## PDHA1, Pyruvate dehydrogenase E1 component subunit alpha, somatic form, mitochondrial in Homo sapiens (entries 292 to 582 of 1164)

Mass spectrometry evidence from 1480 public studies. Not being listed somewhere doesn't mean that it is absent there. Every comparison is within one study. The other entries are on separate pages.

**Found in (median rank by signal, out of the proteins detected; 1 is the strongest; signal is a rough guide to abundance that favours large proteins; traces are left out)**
* kidney tubular epithelial cells	#880 of 9200 (1 study)
* OKF6/TERT1 cells	#590 of 4100 (1 study)
* neural stem cells	#850 of 8400 (2 studies, 630 to 1100)
* RD cells	#820 of 7700 (2 studies, 620 to 1000)
* SH-SY5Y cells	#780 of 7100 (15 studies, middle half 630 to 860)
* HK-2 cells	#630 of 4600 (2 studies, 410 to 860)
* A375 cells	#710 of 5800 (15 studies, middle half 500 to 940)
* iPSC-derived cardioids	#630 of 4600 (1 study)
* HSC-6 cells	#530 of 3200 (1 study)
* CD4+CCR6+ T cells	#660 of 5000 (1 study)
* RMG-1 cells	#480 of 2500 (1 study)
* CD34+ hematopoietic stem/progenitor cells	#790 of 7000 (1 study)
* Huh7 xenograft tumor (Homo sapiens with Mus musculus)	#630 of 4400 (1 study)
* HD-MB03 cells	#630 of 4300 (2 studies, 520 to 730)
* hepatocyte-like cells	#550 of 3300 (1 study)
* KG-1 cells	#740 of 6000 (1 study)
* trigeminal ganglion	#460 of 2300 (1 study)
* SK-N-BE(2) cells	#780 of 6600 (2 studies, 760 to 800)
* fibroblasts (Homo sapiens with Human betaherpesvirus 5)	#800 of 6900 (1 study)
* HMy2.C1R cells	#840 of 7700 (1 study)
* BE(2)-C cells	#710 of 5400 (2 studies, 560 to 860)
* jejunal enteroids	#790 of 6700 (1 study)
* hepatic progenitor cells	#560 of 3400 (1 study)
* SK-N-SH cells (Homo sapiens with Japanese encephalitis virus)	#550 of 3200 (1 study)
* iPSC-derived podocytes	#570 of 3400 (1 study)
* SK-BR-3 cells	#730 of 5600 (3 studies, 550 to 1300)
* Calu-3 cells (Homo sapiens with Severe acute respiratory syndrome coronavirus 2)	#840 of 7400 (4 studies, 560 to 1300)
* OCI-AML2 cells	#710 of 5200 (2 studies, 590 to 840)
* SK-N-SH cells (Homo sapiens with West Nile virus)	#560 of 3200 (1 study)
* colon organoids	#720 of 5400 (2 studies, 350 to 1100)
* liver sinusoidal endothelial cells	#820 of 6800 (1 study)
* granulosa cells	#620 of 4000 (4 studies, 600 to 710)
* UPMD2 cells	#560 of 3200 (1 study)
* esophagus	#580 of 3400 (5 studies, 430 to 1100)
* H9 embryonic stem cells	#670 of 4600 (1 study)
* H1944 cells	#510 of 2700 (1 study)
* gingival epithelial cells	#340 of 1100 (1 study)
* Ewing sarcoma xenograft tumors (Homo sapiens with Mus musculus)	#740 of 5600 (1 study)
* NCI-H1975 cells	#740 of 5500 (2 studies, 600 to 880)
* LX-2 cells	#860 of 7300 (2 studies, 750 to 960)
* neural progenitor cells	#760 of 5700 (5 studies, 510 to 1100)
* testis	#630 of 3900 (2 studies, 320 to 940)
* 2102Ep cells	#570 of 3200 (1 study)
* 22Rv1 cells	#720 of 5100 (9 studies, middle half 440 to 1000)
* iPSC-derived cardiomyocyte differentiation culture	#670 of 4400 (1 study)
* T24 cells	#770 of 5700 (3 studies, 590 to 800)
* placental villi	#580 of 3200 (1 study)
* intestinal organoid monolayers (Homo sapiens with microbial community)	#810 of 6300 (1 study)
* glioblastoma tumor	#570 of 3100 (1 study)
* colorectal cancer organoids	#690 of 4600 (4 studies, 290 to 1500)
* Mono-Mac-6 cells	#790 of 6000 (1 study)
* mammary epithelial and breast cancer cell lines	#670 of 4300 (1 study)
* Ishikawa cells	#750 of 5400 (2 studies, 580 to 920)
* KM12 cells	#760 of 5500 (2 studies, 630 to 890)
* KG-1a cells	#790 of 6000 (1 study)
* nasal epithelium ALI culture (Homo sapiens with Severe acute respiratory syndrome coronavirus 2)	#680 of 4300 (1 study)
* hepatic stellate cells	#830 of 6400 (1 study)
* DKFZ-BT66 cells	#780 of 5700 (1 study)
* jejunal mucosa	#830 of 6400 (1 study)
* urothelial tumor cells	#640 of 3700 (1 study)
* A549 cells (Homo sapiens with Human adenovirus C serotype 5)	#780 of 5600 (1 study)
* HFF-1 cells (Homo sapiens with Human betaherpesvirus 5)	#740 of 5100 (1 study)
* pancreatic neuroendocrine neoplasm	#870 of 7000 (1 study)
* colon	#690 of 4300 (9 studies, middle half 510 to 740)
* AC16 cells	#840 of 6500 (2 studies, 560 to 1100)
* placental villi (Homo sapiens with Zika virus)	#600 of 3200 (1 study)
* osteosarcoma cells	#880 of 7100 (1 study)
* MV4-11 cells	#840 of 6300 (6 studies, 460 to 1100)
* rectal cancer	#670 of 4000 (1 study)
* LS174T cells	#720 of 4700 (2 studies, 680 to 770)
* MM.1S cells	#780 of 5400 (7 studies, 280 to 910)
* HEK293T cells (Homo sapiens with Human immunodeficiency virus 2)	#300 of 820 (1 study)
* olfactory neuroepithelial cells	#570 of 2900 (1 study)
* enteroids	#840 of 6300 (1 study)
* endothelial cells	#550 of 2700 (2 studies, 230 to 870)
* ovarian tumor	#910 of 7300 (3 studies, 720 to 1100)
* HEK293T cells (Homo sapiens with Human immunodeficiency virus 1)	#300 of 800 (1 study)
* SK-MEL-2 cells	#860 of 6600 (1 study)
* JHOC-5 cells	#890 of 6900 (2 studies, 620 to 1200)
* SKM-1 cells	#830 of 6000 (1 study)
* gastric tumor tissue immune cells	#430 of 1600 (1 study)
* subcutaneous adipose tissue	#600 of 3100 (4 studies, 540 to 710)
* iPSC-derived neuronal cells	#940 of 7600 (1 study)
* KM12SM cells	#880 of 6700 (1 study)
* ventricular zone	#550 of 2600 (1 study)
* prostate cancer cells	#730 of 4500 (4 studies, 470 to 940)
* diffuse intrinsic pontine glioma cells	#550 of 2600 (1 study)
* A549 cells (Homo sapiens with Influenza A virus)	#910 of 7100 (4 studies, 530 to 1100)
* A549-ACE2 cells	#820 of 5700 (3 studies, 650 to 1100)
* Huh1 cells	#830 of 5900 (2 studies, 740 to 930)
* nasal epithelium ALI culture	#710 of 4300 (1 study)
* lymphoma cell lines	#1000 of 9100 (1 study)
* ovarian clear cell carcinoma cells	#850 of 6100 (1 study)
* JJN-3 cells	#1000 of 8400 (1 study)
* pancreatic stellate cells	#710 of 4200 (1 study)
* A549 cells	#870 of 6200 (27 studies, middle half 680 to 1100)
* H460 cells	#760 of 4800 (2 studies, 320 to 1200)
* RKO cells	#820 of 5600 (8 studies, middle half 730 to 1400)
* A549-ACE2 cells (Homo sapiens with Severe acute respiratory syndrome coronavirus 2)	#840 of 5700 (3 studies, 730 to 1100)
* MEL202 R625G-DEG cells	#980 of 7900 (1 study)
* iPS cells	#640 of 3400 (5 studies, 500 to 650)
* lymphoblastoid cells	#670 of 3600 (2 studies, 460 to 870)
* T-REx-293 cells	#930 of 7100 (2 studies, 580 to 1300)
* RS4;11 cells	#850 of 5800 (1 study)
* pelvis	#820 of 5400 (1 study)
* brain microvascular endothelial cells	#780 of 4900 (5 studies, 630 to 1400)
* COR-L24 cells	#1000 of 8500 (1 study)
* H4 neuroglioma cells	#660 of 3500 (1 study)
* U251 cells	#830 of 5400 (3 studies, 480 to 880)
* Capan-2 cells	#680 of 3700 (2 studies, 600 to 760)
* BJ-5ta cells	#900 of 6400 (1 study)
* patient-derived glioblastoma cells	#720 of 4100 (1 study)
* NB4 cells	#790 of 4900 (2 studies, 760 to 820)
* breast	#740 of 4200 (4 studies, 680 to 970)
* OPM-2 cells	#1000 of 8100 (1 study)
* SK-HEP-1 cells	#680 of 3600 (1 study)
* MD55A3 cells	#990 of 7700 (1 study)
* H441 cells	#990 of 7600 (3 studies, 720 to 1400)
* MKL-1 cells (Homo sapiens with Merkel cell polyomavirus)	#710 of 3900 (1 study)
* DAOY cells	#880 of 5900 (2 studies, 740 to 1000)
* UM-UC-3 cells	#730 of 4100 (2 studies, 590 to 880)
* ascending colon	#540 of 2300 (1 study)
* HEK293A cells	#760 of 4400 (1 study)
* MDA-MB-231 cells	#780 of 4600 (36 studies, middle half 580 to 1100)
* colon submucosa/wall	#630 of 3000 (1 study)
* U2OS cells	#850 of 5400 (17 studies, middle half 800 to 1200)
* H226 cells	#650 of 3100 (1 study)
* BLM cells	#1000 of 7700 (1 study)
* SUM159PT cells	#870 of 5600 (6 studies, 480 to 1200)
* 451Lu cells	#730 of 4000 (1 study)
* OCI-AML5 cells	#900 of 5900 (1 study)
* EBC-1 cells	#980 of 7100 (1 study)
* prostate cancer organoids	#980 of 7100 (1 study)
* SNU-C5 cells (Homo sapiens with Escherichia coli)	#1100 of 9100 (1 study)
* RD cells (Homo sapiens with Enterovirus A71)	#600 of 2600 (1 study)
* naive pluripotent stem cells	#770 of 4300 (1 study)
* MM6 cells	#900 of 5900 (1 study)
* U-87 MG cells	#840 of 5200 (4 studies, 540 to 1600)
* IMR-90 cells	#1000 of 7500 (1 study)
* umbilical cord blood	#550 of 2200 (1 study)
* high-grade glioma	#690 of 3500 (2 studies, 530 to 860)
* coronary artery	#350 of 880 (1 study)
* prostate	#590 of 2500 (4 studies, 420 to 1500)
* peripheral blood mononuclear cells	#910 of 5900 (5 studies, 840 to 1400)
* lung tumor	#820 of 4700 (5 studies, 480 to 1000)
* K562 cells	#910 of 5900 (23 studies, middle half 700 to 1200)
* amniotic fluid cells	#620 of 2700 (1 study)
* giant cell tumor of bone cells	#1000 of 7000 (1 study)
* HT-29 cells	#1000 of 7100 (6 studies, 770 to 2000)
* brain capillary	#240 of 390 (1 study)
* H1688 cells	#560 of 2200 (1 study)
* SD-1 cells	#900 of 5700 (1 study)
* low-grade serous ovarian carcinoma cell lines	#890 of 5500 (1 study)
* KM12L4a cells	#900 of 5600 (1 study)
* SW620 cells	#850 of 5000 (6 studies, 530 to 1200)
* hTERT-BJ-5ta fibroblasts	#580 of 2300 (1 study)
* stem cell-derived cerebral organoids	#900 of 5600 (1 study)
* exocrine pancreas parenchyma	#600 of 2500 (1 study)
* colon mucosa	#740 of 3700 (4 studies, 690 to 930)
* SK-N-BE(2) cells (Homo sapiens with Human alphaherpesvirus 3)	#910 of 5600 (1 study)
* RC-K8 cells	#1100 of 7800 (1 study)
* LPS141 cells	#990 of 6600 (1 study)
* Expi293F cells	#710 of 3400 (1 study)
* oral squamous cell carcinoma tissue	#500 of 1700 (1 study)
* visceral adipose tissue	#580 of 2300 (3 studies, 580 to 620)
* pancreatic duct-like organoids	#880 of 5200 (2 studies, 710 to 1000)
* Hs 766T cells	#640 of 2700 (1 study)
* bone marrow leukemic blasts	#570 of 2200 (1 study)
* mesenchymal stem cells	#850 of 4800 (4 studies, 500 to 1500)
* fibroblasts	#930 of 5700 (6 studies, 710 to 1700)
* naive B cells	#700 of 3300 (2 studies, 670 to 740)
* NIH:OVCAR-3 cells	#860 of 4900 (1 study)
* synovial membrane	#1000 of 7000 (1 study)
* liver endothelial cells	#1100 of 8400 (1 study)
* amygdala	#510 of 1700 (1 study)
* SU.86.86 cells	#1100 of 7900 (1 study)
* blood outgrowth endothelial cells	#1100 of 8300 (1 study)
* ML-2 cells	#950 of 5800 (1 study)
* A549 cells (Homo sapiens with Influenza B virus)	#920 of 5300 (1 study)
* PNT1A cells	#920 of 5300 (1 study)
* mature monocyte-derived dendritic cells (Homo sapiens with human herpesvirus 2)	#780 of 3800 (1 study)
* SaOS-2 cells	#930 of 5400 (2 studies, 890 to 960)
* T cells	#770 of 3700 (7 studies, 560 to 1000)
* MIA PaCa-2 cells	#910 of 5200 (11 studies, middle half 830 to 1100)
* OECM-1 cells	#1000 of 6700 (1 study)
* colorectal tumor	#800 of 4000 (5 studies, 600 to 980)
* urinary bladder	#860 of 4600 (1 study)
* placenta barrier model	#1100 of 7000 (1 study)
* iPSC-derived skeletal muscle cells	#430 of 1200 (1 study)
* NCI-H838 cells	#710 of 3100 (1 study)
* Panc-1 cells	#950 of 5600 (8 studies, middle half 690 to 1400)
* SCC-25 cells	#730 of 3300 (1 study)
* glioblastoma cells	#910 of 5000 (6 studies, 720 to 1200)
* sperm	#650 of 2600 (9 studies, middle half 580 to 760)
* cardiac endothelial cells	#1200 of 8400 (1 study)
* NLF cells	#770 of 3600 (1 study)
* Ramos cells	#860 of 4500 (5 studies, 650 to 1300)
* SK-MEL-147 cells	#1200 of 8000 (1 study)
* tumor-associated macrophages	#880 of 4700 (2 studies, 550 to 1200)
* monocyte-derived mature dendritic cells	#800 of 3900 (1 study)
* OCI-AML3 cells	#850 of 4300 (3 studies, 680 to 980)
* SNU-C5 cells	#1200 of 8000 (1 study)
* OE33 cells	#870 of 4600 (2 studies, 750 to 1000)
* CuFi-5 cells	#790 of 3700 (1 study)
* SiHa cells (Homo sapiens with Human papillomavirus type 16)	#820 of 3900 (1 study)
* THP-1 macrophages	#910 of 4800 (10 studies, middle half 820 to 1100)
* CD4+ T cells	#940 of 5200 (4 studies, 220 to 1300)
* B-ALL cells	#560 of 1800 (1 study)
* neuroepithelial stem cells	#740 of 3200 (1 study)
* intervertebral disc (Homo sapiens with Mycobacterium tuberculosis)	#490 of 1400 (1 study)
* pancreatic tumor	#1100 of 7600 (3 studies, 1100 to 1400)
* HUVEC-CS cells	#1000 of 5900 (1 study)
* pluripotent stem cell-derived neurons	#840 of 4100 (1 study)
* HBLAK cells	#650 of 2400 (1 study)
* liver	#910 of 4700 (20 studies, middle half 700 to 1100)
* endothelial colony forming cells	#1200 of 8300 (1 study)
* white matter	#590 of 2000 (6 studies, 360 to 850)
* K029A cells	#1100 of 6600 (1 study)
* monocyte-derived macrophages	#820 of 3900 (10 studies, middle half 550 to 860)
* umbilical vein endothelial cells	#850 of 4100 (6 studies, 660 to 1500)
* NCM460 cells	#490 of 1300 (1 study)
* midbrain organoids	#880 of 4400 (2 studies, 800 to 960)
* hepatocytes	#790 of 3500 (7 studies, 650 to 1300)
* 143B cells	#900 of 4500 (1 study)
* brain endothelial cells	#1200 of 8500 (1 study)
* CD3+ T cells	#740 of 3100 (1 study)
* honeycomb cyst airway	#800 of 3500 (1 study)
* H292 cells	#550 of 1700 (1 study)
* SW1990 cells	#1100 of 7000 (1 study)
* foreskin fibroblasts	#740 of 3000 (3 studies, 670 to 1300)
* HLE-B3 cells	#920 of 4600 (1 study)
* kidney endothelial cells	#1200 of 8500 (1 study)
* PC-3 and PC-3M cells	#690 of 2600 (1 study)
* lung endothelial cells	#1200 of 8500 (1 study)
* stem cell-derived islets	#930 of 4700 (1 study)
* macrophages	#810 of 3600 (2 studies, 370 to 1300)
* HMC3 cells	#1200 of 8100 (2 studies, 900 to 1500)
* DU145 cells	#1100 of 6200 (2 studies, 1000 to 1100)
* aortic endothelial cells	#1100 of 6100 (2 studies, 870 to 1300)
* mature monocyte-derived dendritic cells	#840 of 3800 (1 study)
* mature monocyte-derived dendritic cells (Homo sapiens with human herpesvirus 1)	#840 of 3800 (1 study)
* ERα-CALUX cells	#940 of 4700 (1 study)
* MUTZ-3 cells	#880 of 4200 (1 study)
* HPNE cells	#960 of 4900 (1 study)
* THP-1 cells	#910 of 4400 (19 studies, middle half 740 to 1100)
* A431/CCKBR cells	#810 of 3500 (1 study)
* Flp-In 293 cells	#1200 of 7700 (1 study)
* monocyte-derived mature dendritic cells (Homo sapiens with Human alphaherpesvirus 1)	#860 of 3900 (1 study)
* dermal lymphatic endothelial cells	#940 of 4600 (1 study)
* distal colon	#540 of 1600 (1 study)
* SW48 cells	#800 of 3400 (1 study)
* mitral valve	#750 of 3000 (1 study)
* NCI-H1650 cells	#800 of 3300 (1 study)
* monocyte-derived mature dendritic cells (Homo sapiens with Human alphaherpesvirus 2)	#860 of 3900 (1 study)
* skin organoid epidermis	#1200 of 7100 (1 study)
* HCC1937 cells	#880 of 4100 (1 study)
* HEK293T cells (Homo sapiens with Severe acute respiratory syndrome coronavirus 2)	#1000 of 5200 (1 study)
* proximal colon	#550 of 1600 (1 study)
* H4 cells	#1000 of 5100 (1 study)
* brainstem organoids	#760 of 3000 (1 study)
* DKFZ-BT40 cells	#1000 of 5600 (1 study)
* placenta	#560 of 1600 (3 studies, 360 to 680)
* gastric tumor tissue	#540 of 1500 (1 study)
* bone marrow mesenchymal stromal cells	#980 of 4800 (2 studies, 610 to 1400)
* tonsil	#1000 of 5000 (1 study)
* cultured breast cell line	#1200 of 6900 (1 study)
* B cells	#760 of 2900 (3 studies, 150 to 810)
* SCC13 cells	#940 of 4400 (1 study)
* HCT116 cells	#1100 of 5400 (31 studies, middle half 880 to 1200)
* N/TERT keratinocytes	#980 of 4700 (1 study)
* HEL92.1.7 cells	#1100 of 5800 (1 study)
* primary hepatocytes	#1000 of 4900 (3 studies, 880 to 1100)
* A549 cells (Homo sapiens with Severe acute respiratory syndrome coronavirus 2)	#910 of 4100 (4 studies, 600 to 1100)
* meibomian gland carcinoma cells	#880 of 3800 (1 study)
* MDA-MB-415 cells	#910 of 4000 (1 study)
* hematopoietic stem cells	#850 of 3500 (1 study)
* PL-21 cells	#1100 of 5700 (1 study)
* SUIT-2 cells	#720 of 2500 (1 study)
* urothelial tumoroids	#890 of 3800 (1 study)
* IMR-32 cells	#820 of 3200 (1 study)
* gastric tumor stroma	#570 of 1500 (1 study)
* cancer cell lines	#1200 of 6900 (2 studies, 950 to 1500)
* VL-17A cells	#1100 of 6100 (1 study)
* NCI-H2030 cells	#1100 of 5600 (2 studies, 650 to 1500)
* HPAF-II cells	#900 of 3800 (2 studies, 880 to 920)
* SeAx cells	#860 of 3500 (1 study)
* THP-1 cells (Homo sapiens with Mycobacterium marinum)	#800 of 3100 (1 study)
* hepatocyte spheroids	#830 of 3200 (3 studies, 520 to 1100)
* thyroid	#640 of 1900 (2 studies, 350 to 940)
* SNU-387 cells	#1200 of 6300 (2 studies, 1100 to 1200)
* HCA2 fibroblasts	#650 of 2000 (1 study)